R11F4.1 – Probable glycerol kinase in Caenorhabditis elegans

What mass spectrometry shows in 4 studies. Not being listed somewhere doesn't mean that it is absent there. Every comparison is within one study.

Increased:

- day 6 vs day 0, wild type — insoluble protein aggregates from Caenorhabditis elegans — quantified only in wt D6 (n=3)
- ufd-3 mutant vs wild type — whole Caenorhabditis elegans worms — 3.5-fold (n=3)
- adult day 12 vs adult day 2, both control RNAi — whole adult Caenorhabditis elegans worms fed E. coli HT115 — 4.2-fold (n=5)
- 200 µg/mL silica nanoparticles vs water mock control — whole 4-day-old adult Caenorhabditis elegans EG1285 unc-47p::GFP GABAergic reporter worms — 2.2-fold (n=6)